# Proteins released into serum-free medium by rat C6 glioma cells (1 to 156 of 626)

Rat C6 glioma cells were starved overnight in low serum and then kept for 24 hours in serum-free medium containing only the DMSO vehicle. The medium was cleared of cells and debris by centrifugation and filtration and its proteins were analysed. This conditioned medium is the untreated reference for cells exposed to a peptidomimetic inhibitor of proprotein convertases, the furin-family proteases that mature many secreted and membrane proteins.

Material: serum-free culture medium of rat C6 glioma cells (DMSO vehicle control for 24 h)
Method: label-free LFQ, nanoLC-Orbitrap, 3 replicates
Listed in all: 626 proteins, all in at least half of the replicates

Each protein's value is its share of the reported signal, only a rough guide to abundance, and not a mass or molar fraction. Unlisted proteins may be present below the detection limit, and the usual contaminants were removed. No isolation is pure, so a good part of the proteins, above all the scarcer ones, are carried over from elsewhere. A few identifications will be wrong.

| rank | gene | protein id | protein | amount (%) | known location |
| --- | --- | --- | --- | --- | --- |
| 1 | Fn1 | P04937 | Fibronectin | 24 | secreted and extracellular space |
| 2 | Spp1 | P08721 | Osteopontin | 13 | secreted |
| 3 | Bgn | P47853 | Biglycan | 4 | secreted and extracellular space |
| 4 | Fstl1 | Q62632 | Follistatin-related protein 1 | 2.7 | secreted |
| 5 | Actg1 | P63259 | Actin, cytoplasmic 2 | 2.7 | cytoplasm and cytoskeleton |
| 6 | Penk | P04094 | Proenkephalin-A | 2.5 | secreted and cytoplasmic vesicle |
| 7 | Pcolce | O08628 | Procollagen C-endopeptidase enhancer 1 | 1.7 | secreted |
| 8 | Nucb1 | Q63083 | Nucleobindin-1 | 1.3 | Golgi and cytoplasm |
| 9 | Sparc | P16975 | SPARC | 1.2 | secreted and extracellular space |
| 10 | Eno1 | P04764 | Alpha-enolase | 1.1 | cytoplasm and cell membrane |
| 11 | Vim | P31000 | Vimentin | 1.1 | cytoplasm and cytoskeleton |
| 12 | Pkm | P11980 | Pyruvate kinase PKM | 1.1 | cytoplasm and nucleus |
| 13 | Serpine2 | P07092 | Glia-derived nexin | 1 | secreted and extracellular space |
| 14 | Ecm1 | Q62894 | Extracellular matrix protein 1 | 1 | secreted and extracellular space |
| 15 | B2m | P07151 | Beta-2-microglobulin | 1 | secreted |
| 16 | Ldha | P04642 | L-lactate dehydrogenase A chain | 0.99 | cytoplasm |
| 17 | Lgals1 | P11762 | Galectin-1 | 0.93 | secreted and extracellular space |
| 18 | Htra1 | Q9QZK5 | Serine protease HTRA1 | 0.9 | cell membrane and secreted |
| 19 | Sod3 | Q08420 | Extracellular superoxide dismutase [Cu-Zn] | 0.89 | secreted and extracellular space |
| 20 | Ctsl | P07154 | Procathepsin L | 0.8 | lysosome and apical cell membrane |
| 21 | Ppia | P10111 | Peptidyl-prolyl cis-trans isomerase A | 0.79 | cytoplasm and secreted |
| 22 | Ltbp1 | Q00918 | Latent-transforming growth factor beta-binding protein 1 | 0.78 | secreted and extracellular space |
| 23 | Hspa8 | P63018 | Heat shock cognate 71 kDa protein | 0.78 | cytoplasm and melanosome |
| 24 | H2bc1 | Q00715 | Histone H2B type 1 | 0.77 | nucleus and chromosome |
| 25 | Lmna | P48679 | Prelamin-A/C | 0.73 | nucleus and nucleoplasm |
| 26 | Aldoa | P05065 | Fructose-bisphosphate aldolase A | 0.7 | cytoplasm and myofibril |
| 27 | Igfbp5 | P24594 | Insulin-like growth factor-binding protein 5 | 0.69 | secreted and cytoplasm |
| 28 | Hsp90ab1 | P34058 | Heat shock protein HSP 90-beta | 0.67 | cytoplasm and melanosome |
| 29 | H2aj/H2ac25 | A9UMV8 | Histone H2A.J | 0.65 | nucleus and chromosome |
| 30 | Prdx1 | Q63716 | Peroxiredoxin-1 | 0.63 | cytoplasm |
| 31 | Timp2 | P30121 | Metalloproteinase inhibitor 2 | 0.6 | secreted |
| 32 | Actn4 | Q9QXQ0 | Alpha-actinin-4 | 0.53 | nucleus and cytoplasm |
| 33 | Msn | O35763 | Moesin | 0.49 | cell membrane and cytoplasm |
| 34 | Mfge8 | P70490 | Lactadherin | 0.48 | membrane and secreted |
| 35 | Grn | P23785 | Progranulin | 0.47 | secreted and lysosome |
| 36 | Pgam1 | P25113 | Phosphoglycerate mutase 1 | 0.46 |  |
| 37 | Akr1b7 | Q5RJP0 | Aldo-keto reductase family 1 member B7 | 0.42 | cytoplasm |
| 38 | Lgals3bp | O70513 | Galectin-3-binding protein | 0.41 | secreted and extracellular space |
| 39 | Tpi1 | P48500 | Triosephosphate isomerase | 0.4 | cytoplasm |
| 40 | Pgk1 | P16617 | Phosphoglycerate kinase 1 | 0.38 | cytoplasm and cytosol |
| 41 | Cfl1 | P45592 | Cofilin-1 | 0.38 | nucleus and cytoplasm |
| 42 | Clstn1 | Q6Q0N0 | Calsyntenin-1 | 0.37 | postsynaptic cell membrane and endoplasmic reticulum |
| 43 | Gapdh | P04797 | Glyceraldehyde-3-phosphate dehydrogenase | 0.37 | cytoplasm and cytosol |
| 44 | Eef2 | P05197 | Elongation factor 2 | 0.36 | cytoplasm and nucleus |
| 45 | Plec | P30427 | Plectin | 0.35 | cytoplasm and cytoskeleton |
| 46 | H4c2 | P62804 | Histone H4 | 0.34 | nucleus and chromosome |
| 47 | Gpc1 | P35053 | Glypican-1 | 0.34 | cell membrane and endosome |
| 48 | Nqo1 | P05982 | NAD(P)H dehydrogenase [quinone] 1 | 0.33 | cytoplasm and cytosol |
| 49 | S100a4 | P05942 | Protein S100-A4 | 0.33 | secreted and nucleus |
| 50 | Cst3 | P14841 | Cystatin-C | 0.33 | secreted |
| 51 | Ywhae | P62260 | 14-3-3 protein epsilon | 0.31 | nucleus and cytoplasm |
| 52 | Reln | P58751 | Reelin | 0.3 | secreted and extracellular space |
| 53 | H3-3b | P84245 | Histone H3.3 | 0.3 | nucleus and chromosome |
| 54 | Nptxr | O35764 | Neuronal pentraxin receptor | 0.28 | membrane |
| 55 | Tuba1b/Tuba4a | Q6P9V9 | Tubulin alpha-1B chain | 0.28 | cytoplasm and cytoskeleton |
| 56 | Psap | P10960 | Prosaposin | 0.27 | lysosome and secreted |
| 57 | Ywhaz | P63102 | 14-3-3 protein zeta/delta | 0.26 | cytoplasm and melanosome |
| 58 | Akr1b1 | P07943 | Aldo-keto reductase family 1 member B1 | 0.25 | cytoplasm |
| 59 | Hsp90aa1 | P82995 | Heat shock protein HSP 90-alpha | 0.25 | nucleus and cytoplasm |
| 60 | Clu | P05371 | Clusterin | 0.25 | secreted and nucleus |
| 61 | Nme2 | P19804 | Nucleoside diphosphate kinase B | 0.25 | cytoplasm and cell projection |
| 62 | Gpi | Q6P6V0 | Glucose-6-phosphate isomerase | 0.24 | cytoplasm and secreted |
| 63 | Pfn1 | P62963 | Profilin-1 | 0.24 | cytoplasm and cytoskeleton |
| 64 | C1s | Q6P6T1 | Complement C1s subcomponent | 0.24 | secreted and cell surface |
| 65 | Arhgdia | Q5XI73 | Rho GDP-dissociation inhibitor 1 | 0.23 | cytoplasm |
| 66 | Vcp | P46462 | Transitional endoplasmic reticulum ATPase | 0.23 | cytoplasm and cytosol |
| 67 | Vcan | Q9ERB4 | Versican core protein | 0.23 | secreted and extracellular space |
| 68 | Tkt | P50137 | Transketolase | 0.22 |  |
| 69 | Sod1 | P07632 | Superoxide dismutase [Cu-Zn] | 0.22 | cytoplasm and nucleus |
| 70 | Eef1a1/Eef1a2 | P62630 | Elongation factor 1-alpha 1 | 0.21 | cytoplasm and nucleus |
| 71 | Tubb5 | P69897 | Tubulin beta-5 chain | 0.2 | cytoplasm and cytoskeleton |
| 72 | Hmgb1 | P63159 | High mobility group protein B1 | 0.2 | nucleus and cytoplasm |
| 73 | Igfbp4 | P21744 | Insulin-like growth factor-binding protein 4 | 0.2 | secreted |
| 74 | Anxa2 | Q07936 | Annexin A2 | 0.19 | secreted and extracellular space |
| 75 | Gstp1 | P04906 | Glutathione S-transferase P | 0.19 | cytoplasm and mitochondrion |
| 76 | Tpm3 | Q63610 | Tropomyosin alpha-3 chain | 0.19 | cytoplasm and cytoskeleton |
| 77 | Vcl | P85972 | Vinculin | 0.18 | cell membrane and cell junction |
| 78 | Plod3 | Q5U367 | Multifunctional procollagen lysine hydroxylase and glycosyltransferase LH3 | 0.17 | rough endoplasmic reticulum and endoplasmic reticulum |
| 79 | Pebp1 | P31044 | Phosphatidylethanolamine-binding protein 1 | 0.17 | cytoplasm and membrane |
| 80 | Txn | P11232 | Thioredoxin | 0.16 | nucleus and cytoplasm |
| 81 | Chrdl1 | Q76LD0 | Chordin-like protein 1 | 0.16 | secreted |
| 82 | Aldh3a1 | P11883 | Aldehyde dehydrogenase, dimeric NADP-preferring | 0.16 | cytoplasm |
| 83 | Hnrnpa2b1 | A7VJC2 | Heterogeneous nuclear ribonucleoproteins A2/B1 | 0.16 | nucleus and cytoplasm |
| 84 | Acta1/Actc1/Actg2/… | P68136 | Actin, alpha skeletal muscle | 0.16 | cytoplasm and cytoskeleton |
| 85 | Sema3a | Q63548 | Semaphorin-3A | 0.16 | secreted |
| 86 | H1-4 | P15865 | Histone H1.4 | 0.16 | nucleus and chromosome |
| 87 | Dpysl2 | P47942 | Dihydropyrimidinase-related protein 2 | 0.15 | cytoplasm and cytosol |
| 88 | Gdi2 | P50399 | Rab GDP dissociation inhibitor beta | 0.15 | cytoplasm and membrane |
| 89 | Anxa1 | P07150 | Annexin A1 | 0.14 | nucleus and cytoplasm |
| 90 | Ppib | P24368 | Peptidyl-prolyl cis-trans isomerase B | 0.14 | endoplasmic reticulum and melanosome |
| 91 | Cspg4 | Q00657 | Chondroitin sulfate proteoglycan 4 | 0.14 | cell membrane and apical cell membrane |
| 92 | App | P08592 | Amyloid-beta precursor protein | 0.14 | cell membrane and membrane |
| 93 | Actn1 | Q9Z1P2 | Alpha-actinin-1 | 0.14 | cytoplasm and cytoskeleton |
| 94 | Tgfb1 | P17246 | Transforming growth factor beta-1 proprotein | 0.14 | secreted and extracellular space |
| 95 | Ncl | P13383 | Nucleolin | 0.13 | nucleus and nucleolus |
| 96 | Col3a1 | P13941 | Collagen alpha-1(III) chain | 0.13 | secreted and extracellular space |
| 97 | Csf1 | Q8JZQ0 | Macrophage colony-stimulating factor 1 | 0.13 | cell membrane and secreted |
| 98 | Plod1 | Q63321 | Procollagen-lysine,2-oxoglutarate 5-dioxygenase 1 | 0.13 | rough endoplasmic reticulum membrane |
| 99 | Tagln2 | Q5XFX0 | Transgelin-2 | 0.12 |  |
| 100 | Myh9 | Q62812 | Myosin-9 | 0.12 | cytoplasm and cytoskeleton |
| 101 | Itm2b | Q5XIE8 | Integral membrane protein 2B | 0.12 | Golgi and cell membrane |
| 102 | Col1a1 | P02454 | Collagen alpha-1(I) chain | 0.11 | secreted and extracellular space |
| 103 | Acat2 | Q5XI22 | Acetyl-CoA acetyltransferase, cytosolic | 0.11 | cytoplasm and cytosol |
| 104 | Ywhag | P61983 | 14-3-3 protein gamma | 0.1 | cytoplasm and cytosol |
| 105 | Hnrnpa1 | P04256 | Heterogeneous nuclear ribonucleoprotein A1 | 0.1 | nucleus and cytoplasm |
| 106 | Dpysl3 | Q62952 | Dihydropyrimidinase-related protein 3 | 0.1 | cytoplasm and cell projection |
| 107 | Ccl2 | P14844 | C-C motif chemokine 2 | 0.099 | secreted |
| 108 | Gsn | Q68FP1 | Gelsolin | 0.097 | secreted and cytoplasm |
| 109 | Rnh1 | P29315 | Ribonuclease inhibitor | 0.096 | cytoplasm and nucleus |
| 110 | Tcn2 | Q9R0D6 | Transcobalamin-2 | 0.093 | secreted |
| 111 | Serpine1 | P20961 | Plasminogen activator inhibitor 1 | 0.092 | secreted |
| 112 | Rnase4 | O55004 | Ribonuclease 4 | 0.092 | secreted |
| 113 | Olfml3 | B0BNI5 | Olfactomedin-like protein 3 | 0.092 | secreted |
| 114 | Wdr1 | Q5RKI0 | WD repeat-containing protein 1 | 0.09 | cytoplasm and cytoskeleton |
| 115 | P4hb | P04785 | Protein disulfide-isomerase | 0.089 | endoplasmic reticulum and melanosome |
| 116 | Tpm4 | P09495 | Tropomyosin alpha-4 chain | 0.085 | cytoplasm and cytoskeleton |
| 117 | Cdh2 | Q9Z1Y3 | Cadherin-2 | 0.085 | cell membrane and sarcolemma |
| 118 | Cltc | P11442 | Clathrin heavy chain 1 | 0.084 | cytoplasmic vesicle membrane and membrane |
| 119 | Oaf | Q6AYE5 | Out at first protein homolog | 0.082 |  |
| 120 | Prdx2 | P35704 | Peroxiredoxin-2 | 0.081 | cytoplasm |
| 121 | Pgd | P85968 | 6-phosphogluconate dehydrogenase, decarboxylating | 0.081 | cytoplasm |
| 122 | Eif5a | Q3T1J1 | Eukaryotic translation initiation factor 5A-1 | 0.08 | cytoplasm and nucleus |
| 123 | Rplp2 | P02401 | Large ribosomal subunit protein P2 | 0.078 |  |
| 124 | Ldlr | P35952 | Low-density lipoprotein receptor | 0.078 | cell membrane and membrane |
| 125 | Ctsb | P00787 | Cathepsin B | 0.078 | lysosome and melanosome |
| 126 | Mdh1 | O88989 | Malate dehydrogenase, cytoplasmic | 0.077 | cytoplasm and cytosol |
| 127 | Fasn | P12785 | Fatty acid synthase | 0.077 | cytoplasm and melanosome |
| 128 | S100a11 | Q6B345 | Protein S100-A11 | 0.075 | cytoplasm and nucleus |
| 129 | Psma1 | P18420 | Proteasome subunit alpha type-1 | 0.073 | cytoplasm and nucleus |
| 130 | Eef1g | Q68FR6 | Elongation factor 1-gamma | 0.073 |  |
| 131 | Mdh2 | P04636 | Malate dehydrogenase, mitochondrial | 0.073 | mitochondrion |
| 132 | Pls3 | Q63598 | Plastin-3 | 0.072 | cytoplasm |
| 133 | Rps18 | P62271 | Small ribosomal subunit protein uS13 | 0.07 | cytoplasm |
| 134 | Dbi | P11030 | Acyl-CoA-binding protein | 0.07 | endoplasmic reticulum and Golgi |
| 135 | Capg | Q6AYC4 | Macrophage-capping protein | 0.069 | nucleus and cytoplasm |
| 136 | Ptma | P06302 | Prothymosin alpha | 0.068 | nucleus |
| 137 | Sptan1 | P16086 | Spectrin alpha chain, non-erythrocytic 1 | 0.068 | cytoplasm and cytoskeleton |
| 138 | Fdps | P05369 | Farnesyl pyrophosphate synthase | 0.068 | cytoplasm |
| 139 | Actr3 | Q4V7C7 | Actin-related protein 3 | 0.066 | cytoplasm and cytoskeleton |
| 140 | Il1rl1 | Q62611 | Interleukin-1 receptor-like 1 | 0.065 | cell membrane and secreted |
| 141 | Cd9 | P40241 | CD9 antigen | 0.065 | cell membrane and membrane |
| 142 | Pros1 | P53813 | Vitamin K-dependent protein S | 0.065 | secreted |
| 143 | Npm1 | P13084 | Nucleophosmin | 0.065 | nucleus and nucleolus |
| 144 | Pnp | P85973 | Purine nucleoside phosphorylase | 0.065 | cytoplasm |
| 145 | Cap1 | Q08163 | Adenylyl cyclase-associated protein 1 | 0.064 | cell membrane |
| 146 | Ran | P62828 | GTP-binding nuclear protein Ran | 0.064 | nucleus and cytoplasm |
| 147 | Pdia3 | P11598 | Protein disulfide-isomerase A3 | 0.063 | endoplasmic reticulum and melanosome |
| 148 | Acan | P07897 | Aggrecan core protein | 0.063 | secreted and extracellular space |
| 149 | Park7 | O88767 | Parkinson disease protein 7 homolog | 0.062 | cell membrane and cytoplasm |
| 150 | Ywhah | P68511 | 14-3-3 protein eta | 0.062 | cytoplasm |
| 151 | Hnrnpk | P61980 | Heterogeneous nuclear ribonucleoprotein K | 0.06 | cytoplasm and nucleus |
| 152 | Ckb | P07335 | Creatine kinase B-type | 0.06 | cytoplasm and cytosol |
| 153 | Lmnb1 | P70615 | Lamin-B1 | 0.06 | nucleus |
| 154 | Minpp1 | O35217 | Multiple inositol polyphosphate phosphatase 1 | 0.058 | endoplasmic reticulum and secreted |
| 155 | Tmsb4x | P62329 | Thymosin beta-4 | 0.058 | cytoplasm and cytoskeleton |
| 156 | Sdf4 | Q91ZS3 | 45 kDa calcium-binding protein | 0.058 | Golgi |

Fibronectin and osteopontin lead the list, followed by matrix-related proteins such as biglycan, SPARC, procollagen C-endopeptidase enhancer and follistatin-related protein 1. Proenkephalin, a classic convertase substrate, is also abundant. Cytoplasmic enzymes and histones are present as well, so part of the content comes from damaged or dying cells rather than active secretion.